## Escherichia coli yiiM Protein YiiM

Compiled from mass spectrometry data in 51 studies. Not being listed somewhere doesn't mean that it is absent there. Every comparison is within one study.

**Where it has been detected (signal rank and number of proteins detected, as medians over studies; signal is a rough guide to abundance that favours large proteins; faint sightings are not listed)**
cultured cells (Escherichia coli with Escherichia phage hildybeyeler): no. 260 of 2400 (1 study)
biofilm: no. 810 of 2100 (2 studies, 560 to 1100)
cultured cells: no. 910 of 1900 (44 studies, middle half 690 to 1200)
cultured cells (Escherichia coli with Escherichia virus T7): no. 1300 of 2700 (1 study)
cultured cells (Escherichia coli with Eggerthella lenta): no. 910 of 1300 (1 study)
cultured cells (Escherichia coli with Piromyces finnis): no. 1000 of 1600 (1 study)

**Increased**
early stationary phase vs exponential phase — Escherichia coli K-12 DH5α cells grown in M9LB medium — 1.5× (n=3)
2,2'-dipyridyl (iron chelation) vs no chelator, in tusA deletion — Escherichia coli BW25113 cells grown anaerobically in LB with nitrate — 1.5× (n=3)

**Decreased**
periplasmic hGH production (DsbA signal peptide) vs empty vector — Escherichia coli W3110 Δrha cells carrying a rhamnose-inducible expression vector, grown in LB — 1.8× (n=3)
aerobic vs anaerobic growth, wild type — Escherichia coli K-12 MG1655 cells grown in MOPS glucose minimal medium — 1.6× (n=3)
90 min outgrowth vs stationary phase (0 min) — Escherichia coli K-12 cells growing in LB — 3.3× (n=2)
tusA deletion vs wild type — Escherichia coli BW25113 cells grown anaerobically in LB with nitrate — 1.7× (n=3)
evolved K4Me1 vs K4e parental strain — engineered formatotrophic Escherichia coli K4 strains — 3.7× (n=3)

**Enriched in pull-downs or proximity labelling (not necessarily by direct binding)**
probe A-PM-P2 10 µM vs DMSO — probe-labelled Escherichia coli K-12 cells, avidin pull-down — 3.3× (n=4)
probe A-PM-P2 50 µM vs DMSO — probe-labelled Escherichia coli K-12 cells, avidin pull-down — 6.8× (n=4)